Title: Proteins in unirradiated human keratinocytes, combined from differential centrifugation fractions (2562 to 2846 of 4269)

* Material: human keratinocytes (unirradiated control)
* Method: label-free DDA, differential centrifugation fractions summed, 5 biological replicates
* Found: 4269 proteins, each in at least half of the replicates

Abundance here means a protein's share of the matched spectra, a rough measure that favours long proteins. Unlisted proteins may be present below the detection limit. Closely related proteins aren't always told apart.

VPS13C [Q709C8]: 43 ppm; VPS36 [Q86VN1]: 42 ppm; H2AC21 [Q8IUE6]: 42 ppm; HINT2 [Q9BX68]: 42 ppm; DUOXA1/DUOXA2 [Q1HG43]: 42 ppm; QTRT1 [Q9BXR0]: 42 ppm; S100P [P25815]: 42 ppm; MRPS12 [O15235]: 42 ppm; RNASEH2A [O75792]: 42 ppm; DCD [P81605]: 42 ppm.
ZCCHC8 [Q6NZY4]: 42 ppm; DERA [Q9Y315]: 42 ppm; DHRS3 [O75911]: 42 ppm; AARS2 [Q5JTZ9]: 42 ppm; SLC30A7 [Q8NEW0]: 42 ppm; AFDN [P55196]: 42 ppm; TCF25 [Q9BQ70]: 42 ppm; RRM2 [P31350]: 42 ppm; PRR14L [Q5THK1]: 42 ppm; FNDC3B [Q53EP0]: 42 ppm.
MMGT1 [Q8N4V1]: 42 ppm; NHLRC2 [Q8NBF2]: 41 ppm; TBCB [Q99426]: 41 ppm; DCXR [Q7Z4W1]: 41 ppm; UBA6 [A0AVT1]: 41 ppm; RTF1 [Q92541]: 41 ppm; PTPN12 [Q05209]: 41 ppm; TRIM4 [Q9C037]: 41 ppm; RABEPK [Q7Z6M1]: 41 ppm; VPS33B [Q9H267]: 41 ppm.
NEDD1 [Q8NHV4]: 41 ppm; TXN2 [Q99757]: 41 ppm; CRKL [P46109]: 41 ppm; DNAJB12 [Q9NXW2]: 41 ppm; MICU1 [Q9BPX6]: 41 ppm; PMM2/PMM1 [O15305]: 41 ppm; STAM [Q92783]: 41 ppm; COG1 [Q8WTW3]: 41 ppm; POLR1G [O15446]: 41 ppm; PHLDB2 [Q86SQ0]: 41 ppm.
ASCC2 [Q9H1I8]: 41 ppm; PLCD1 [P51178]: 41 ppm; SURF1 [Q15526]: 40 ppm; NDUFB11 [Q9NX14]: 40 ppm; TRIM47 [Q96LD4]: 40 ppm; C11orf98 [E9PRG8]: 40 ppm; NUP205 [Q92621]: 40 ppm; ABHD17B [Q5VST6]: 40 ppm; TTC9C [Q8N5M4]: 40 ppm; COPS5 [Q92905]: 40 ppm.
NCAPG [Q9BPX3]: 40 ppm; PUM1 [Q14671]: 40 ppm; CALML5 [Q9NZT1]: 40 ppm; REXO4 [Q9GZR2]: 40 ppm; ANKLE2 [Q86XL3]: 40 ppm; STING1 [Q86WV6]: 40 ppm; VTI1A [Q96AJ9]: 40 ppm; COPS6 [Q7L5N1]: 40 ppm; TMEM126A [Q9H061]: 40 ppm; MRPS35 [P82673]: 40 ppm.
LARP4B [Q92615]: 40 ppm; DDAH1 [O94760]: 40 ppm; ANAPC7 [Q9UJX3]: 40 ppm; SPINT2 [O43291]: 39 ppm; NUP50 [Q9UKX7]: 39 ppm; PLD1 [Q13393]: 39 ppm; AP3S1 [Q92572]: 39 ppm; VCPIP1 [Q96JH7]: 39 ppm; MTCH1 [Q9NZJ7]: 39 ppm; TSTD1 [Q8NFU3]: 39 ppm.
PLPBP [O94903]: 39 ppm; SYAP1 [Q96A49]: 39 ppm; SLC39A7 [Q92504]: 39 ppm; ACOT8 [O14734]: 39 ppm; HECTD3 [Q5T447]: 39 ppm; POLR2E [P19388]: 39 ppm; MBP [P02686]: 39 ppm; CERS2 [Q96G23]: 39 ppm; HEATR5B [Q9P2D3]: 39 ppm; IGFBP3 [P17936]: 39 ppm.
NIT1 [Q86X76]: 39 ppm; FAF1 [Q9UNN5]: 39 ppm; TMEM11 [P17152]: 39 ppm; STX6 [O43752]: 39 ppm; SKIC2 [Q15477]: 39 ppm; MAK16 [Q9BXY0]: 39 ppm; KDM3B [Q7LBC6]: 39 ppm; DLG3 [Q92796]: 39 ppm; NDUFAF1 [Q9Y375]: 39 ppm; HIGD2A [Q9BW72]: 39 ppm.
REPS1 [Q96D71]: 39 ppm; RBM42 [Q9BTD8]: 39 ppm; ALKBH5 [Q6P6C2]: 38 ppm; CSNK1G2/CSNK1G1 [P78368]: 38 ppm; PNO1 [Q9NRX1]: 38 ppm; DDI2 [Q5TDH0]: 38 ppm; DDX19B [Q9UMR2]: 38 ppm; FAR1 [Q8WVX9]: 38 ppm; RHOT1 [Q8IXI2]: 38 ppm; SAP18 [O00422]: 38 ppm.
PANX1 [Q96RD7]: 38 ppm; SUMO2 [P61956]: 38 ppm; GLMN [Q92990]: 38 ppm; ITGB5 [P18084]: 38 ppm; DNAH1 [Q9P2D7]: 38 ppm; COG3 [Q96JB2]: 38 ppm; COA7 [Q96BR5]: 38 ppm; SZRD1 [Q7Z422]: 38 ppm; RAP1A [P62834]: 38 ppm; ANKMY2 [Q8IV38]: 38 ppm.
RPF2 [Q9H7B2]: 38 ppm; TMEM245 [Q9H330]: 38 ppm; SUPT5H [O00267]: 38 ppm; AAAS [Q9NRG9]: 38 ppm; EIF4E2 [O60573]: 38 ppm; TLE1/TLE2/TLE3/… [Q04724]: 38 ppm; DCP1A [Q9NPI6]: 38 ppm; PATL1 [Q86TB9]: 38 ppm; GBP2 [P32456]: 38 ppm; HDGFL2 [Q7Z4V5]: 37 ppm.
LANCL1 [O43813]: 37 ppm; EFNB1 [P98172]: 37 ppm; ACOX1 [Q15067]: 37 ppm; ABHD14B [Q96IU4]: 37 ppm; RBBP9 [O75884]: 37 ppm; TSPAN14 [Q8NG11]: 37 ppm; TMEM192 [Q8IY95]: 37 ppm; RAD21/RAD21L1 [O60216]: 37 ppm; NUP54 [Q7Z3B4]: 37 ppm; MRPL54 [Q6P161]: 37 ppm.
PATJ [Q8NI35]: 37 ppm; DDX18 [Q9NVP1]: 37 ppm; CLIP2 [Q9UDT6]: 37 ppm; CWC15 [Q9P013]: 37 ppm; AP1S1 [P61966]: 37 ppm; ALDH6A1 [Q02252]: 36 ppm; LSM8 [O95777]: 36 ppm; TPRN [Q4KMQ1]: 36 ppm; EEFSEC [P57772]: 36 ppm; TLR3 [O15455]: 36 ppm.
TBCD [Q9BTW9]: 36 ppm; NIP7 [Q9Y221]: 36 ppm; MRPL51 [Q4U2R6]: 36 ppm; ADPRS [Q9NX46]: 36 ppm; TIMM8B [Q9Y5J9]: 36 ppm; GOLGA1 [Q92805]: 36 ppm; AKR1C2 [P52895]: 36 ppm; NSUN5P1/NSUN5P2/NSUN5 [Q3KNT7]: 36 ppm; BCL2L1 [Q07817]: 36 ppm; CIAPIN1 [Q6FI81]: 36 ppm.
AARSD1 [Q9BTE6]: 36 ppm; DDX20 [Q9UHI6]: 36 ppm; CUL2 [Q13617]: 36 ppm; HELZ2 [Q9BYK8]: 36 ppm; MARK3 [P27448]: 36 ppm; SDC1 [P18827]: 36 ppm; GMPR/GMPR2 [P36959]: 36 ppm; BAK1 [Q16611]: 36 ppm; FPGS [Q05932]: 36 ppm; RETSAT [Q6NUM9]: 36 ppm.
LAMTOR4 [Q0VGL1]: 36 ppm; XPA [P23025]: 36 ppm; HMGCL [P35914]: 36 ppm; PTPN23 [Q9H3S7]: 35 ppm; POLR1A [O95602]: 35 ppm; SMARCA4 [P51532]: 35 ppm; ALG9 [Q9H6U8]: 35 ppm; CCDC51 [Q96ER9]: 35 ppm; RANBP3 [Q9H6Z4]: 35 ppm; MUC1 [P15941]: 35 ppm.
SYNJ2BP [P57105]: 35 ppm; TOP2B [Q02880]: 35 ppm; SORBS3 [O60504]: 35 ppm; PPM1F [P49593]: 35 ppm; EMC3 [Q9P0I2]: 35 ppm; MRPS14 [O60783]: 35 ppm; EMC10 [Q5UCC4]: 35 ppm; APIP [Q96GX9]: 35 ppm; HLA-E [P13747]: 35 ppm; ZZEF1 [O43149]: 35 ppm.
EXOC5 [O00471]: 35 ppm; DERL1 [Q9BUN8]: 35 ppm; DAAM1 [Q9Y4D1]: 35 ppm; EIF4EBP1 [Q13541]: 35 ppm; LGALS8 [O00214]: 35 ppm; STX16 [O14662]: 34 ppm; LRRC57 [Q8N9N7]: 34 ppm; NR2C2AP [Q86WQ0]: 34 ppm; RBPMS2/RBPMS [Q6ZRY4]: 34 ppm; TMEM223 [A0PJW6]: 34 ppm.
GRSF1 [Q12849]: 34 ppm; ACY1 [Q03154]: 34 ppm; POLD3 [Q15054]: 34 ppm; GTF2F2 [P13984]: 34 ppm; MAL2 [Q969L2]: 34 ppm; HAX1 [O00165]: 34 ppm; CLPP [Q16740]: 34 ppm; AGL [P35573]: 34 ppm; DPM3 [Q9P2X0]: 34 ppm; LCLAT1 [Q6UWP7]: 34 ppm.
STAT6 [P42226]: 34 ppm; PTP4A2 [Q12974]: 34 ppm; CUX2/CUX1 [O14529]: 34 ppm; KIFC1 [Q9BW19]: 34 ppm; RDH13 [Q8NBN7]: 34 ppm; INPP1 [P49441]: 34 ppm; ABCC3 [O15438]: 34 ppm; MGAT1 [P26572]: 34 ppm; GRB2 [P62993]: 34 ppm; TOMM20 [Q15388]: 34 ppm.
CPSF3 [Q9UKF6]: 34 ppm; PKP4 [Q99569]: 34 ppm; CLPB [Q9H078]: 34 ppm; ZC3H18 [Q86VM9]: 34 ppm; SCYL1 [Q96KG9]: 34 ppm; STX8 [Q9UNK0]: 33 ppm; RAB31/RAB22A [Q13636]: 33 ppm; CUL3 [Q13618]: 33 ppm; RHOC [P08134]: 33 ppm; TNFAIP8 [O95379]: 33 ppm.
PIGT [Q969N2]: 33 ppm; MRPL52 [Q86TS9]: 33 ppm; PWP1 [Q13610]: 33 ppm; ASNS [P08243]: 33 ppm; TBC1D5 [Q92609]: 33 ppm; EI24 [O14681]: 33 ppm; RPEL1/RPE [Q2QD12]: 33 ppm; CHMP1A [Q9HD42]: 33 ppm; TP53RK [Q96S44]: 33 ppm; ADD1 [P35611]: 33 ppm.
NPEPL1 [Q8NDH3]: 33 ppm; HAGH [Q16775]: 33 ppm; TMEM33 [P57088]: 33 ppm; CD151 [P48509]: 33 ppm; RAB8B [Q92930]: 33 ppm; SURF2 [Q15527]: 33 ppm; UBE2V2 [Q15819]: 33 ppm; RAB38 [P57729]: 33 ppm; GATAD2B [Q8WXI9]: 33 ppm; KCMF1 [Q9P0J7]: 33 ppm.
SPIN3/SPIN1 [Q5JUX0]: 32 ppm; DHFR/DHFR2 [P00374]: 32 ppm; GOSR2 [O14653]: 32 ppm; BMS1 [Q14692]: 32 ppm; COMMD3 [Q9UBI1]: 32 ppm; PHLDA2 [Q53GA4]: 32 ppm; ISG15 [P05161]: 32 ppm; QTRT2 [Q9H974]: 32 ppm; PGM3 [O95394]: 32 ppm; SPRR1B [P22528]: 32 ppm.
LHPP [Q9H008]: 32 ppm; FBXL20/FBXL2 [Q96IG2]: 32 ppm; STRN3/STRN4 [Q13033]: 32 ppm; MAZ [P56270]: 32 ppm; CMAS [Q8NFW8]: 32 ppm; PWP2 [Q15269]: 32 ppm; TMEM126B [Q8IUX1]: 32 ppm; UBP1 [Q9NZI7]: 32 ppm; PLD2 [O14939]: 32 ppm; NMI [Q13287]: 32 ppm.
ZFHX3 [Q15911]: 32 ppm; CTSL [P07711]: 32 ppm; OPTN [Q96CV9]: 32 ppm; EXOSC9 [Q06265]: 32 ppm; KLF5 [Q13887]: 31 ppm; SHTN1 [A0MZ66]: 31 ppm; SIN3A [Q96ST3]: 31 ppm; CARD19 [Q96LW7]: 31 ppm; SH3BGRL [O75368]: 31 ppm; PPM1B [O75688]: 31 ppm.
MVD [P53602]: 31 ppm; MAPK14 [Q16539]: 31 ppm; RGS10 [O43665]: 31 ppm; CD58 [P19256]: 31 ppm; PIEZO1 [Q92508]: 31 ppm; RIN1 [Q13671]: 31 ppm; MID1 [O15344]: 31 ppm; UAP1 [Q16222]: 31 ppm; GRK2/GRK3 [P25098]: 31 ppm; CTDSP1 [Q9GZU7]: 31 ppm.
VPS52 [Q8N1B4]: 31 ppm; ME1 [P48163]: 31 ppm; PEX14 [O75381]: 31 ppm; USP4/USP15 [Q13107]: 31 ppm; XRCC1 [P18887]: 31 ppm.